== CELE_ZK1055.7 – Protein F37C4.5, Caenorhabditis elegans [O76449] ==

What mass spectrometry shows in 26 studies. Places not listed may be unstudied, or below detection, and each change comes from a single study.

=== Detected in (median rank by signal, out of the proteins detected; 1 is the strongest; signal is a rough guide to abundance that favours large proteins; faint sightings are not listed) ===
- dauer larva — rank 590 of 3100 (1 study)
- young adult — rank 790 of 5200 (2 studies, 730 to 840)
- larva — rank 720 of 3300 (1 study)
- adult worm — rank 590 of 2100 (1 study)
- whole animal — rank 940 of 4700 (4 studies, 720 to 1100)
- whole organism — rank 1100 of 4100 (6 studies, 620 to 1400)
- whole body — rank 1200 of 5100 (4 studies, 440 to 1700)
- intestine — rank 790 of 2100 (1 study)
- L4 larva — rank 760 of 1700 (1 study)
- whole worm — rank 920 of 1400 (1 study)
- gonad — rank 1800 of 2500 (1 study)

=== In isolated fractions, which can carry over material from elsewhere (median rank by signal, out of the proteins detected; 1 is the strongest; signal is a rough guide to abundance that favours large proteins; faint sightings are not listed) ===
- whole-animal lysate, soluble fraction — rank 710 of 4000 (1 study)
- whole animal, insoluble fraction — rank 780 of 3900 (1 study)
- whole-animal lysate, insoluble fraction — rank 660 of 2700 (1 study)
- whole animal, polysomes — rank 790 of 2900 (1 study)

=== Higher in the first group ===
- adult day 5 vs adult day 1, in single whole adult Caenorhabditis elegans worms: 2.9-fold (n=11)
- UV-B (60 mJ/cm2, 6 h) vs mock treatment, in whole L1 larvae of Caenorhabditis elegans (wild type N2): 3.4-fold (n=5)
- UV-B (60 mJ/cm2, 6 h) vs mock treatment, in whole L1 larvae of Caenorhabditis elegans lin-52(n771) mutants: 3.6-fold (n=5)
- day 6 vs day 0, wild type, in insoluble protein aggregates from Caenorhabditis elegans: 5.7-fold (n=3)
- tif-1A RNAi vs control RNAi at adult day 12, in whole adult Caenorhabditis elegans worms fed E. coli HT115: 2.8-fold (n=5)
- Pseudomonas aeruginosa PA14 infection vs E. coli OP50 in wild-type worms, in whole adult Caenorhabditis elegans wild-type N2 worms: 5.5-fold (n=5)

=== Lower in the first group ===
- adult day 10 vs adult day 5, in single whole adult Caenorhabditis elegans worms: 2.1-fold (n=10)
- ncl-1 RNAi vs control RNAi at adult day 2, in whole adult Caenorhabditis elegans worms fed E. coli HT115: 1.8-fold (n=5)
- ncl-1 RNAi vs control RNAi at adult day 6, in whole adult Caenorhabditis elegans worms fed E. coli HT115: 1.5-fold (n=5)
- 200 µg/mL silica nanoparticles vs water mock control, in whole 4-day-old adult Caenorhabditis elegans EG1285 unc-47p::GFP GABAergic reporter worms: 2.5-fold (n=6)

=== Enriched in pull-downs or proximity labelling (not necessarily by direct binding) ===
- TurboID::NPP-14 pull-down vs TurboID::PIE-1 3'UTR control, in TurboID proximity-labelling pull-downs from adult Caenorhabditis elegans: 38-fold (n=3)

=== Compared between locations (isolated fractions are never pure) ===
- gonad vs intestine, single-worm tissue, in Caenorhabditis elegans: 8.5-fold lower (n=6)
- gonad vs intestine, tissue pooled from five worms, in Caenorhabditis elegans: 16-fold lower (n=4)
- gonad vs intestine, in Caenorhabditis elegans: 5.2-fold lower (n=3)